ATP2C1 – Calcium-transporting ATPase type 2C member 1 in Bos taurus

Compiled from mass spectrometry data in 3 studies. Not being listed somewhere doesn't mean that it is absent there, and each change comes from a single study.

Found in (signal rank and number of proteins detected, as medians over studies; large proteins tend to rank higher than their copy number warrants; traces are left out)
4-6 cell embryo	no. 390 of 1600 (1 study)
embryo	no. 460 of 1700 (1 study)
8-12 cell embryo	no. 450 of 1600 (1 study)
blastocyst	no. 1400 of 2000 (1 study)
myoblasts	no. 2200 of 4800 (1 study)

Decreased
pools of 4 in vivo-developed embryos from Holstein donor cows; blastocyst vs 8-12 cell stage: 8.7× (n=4)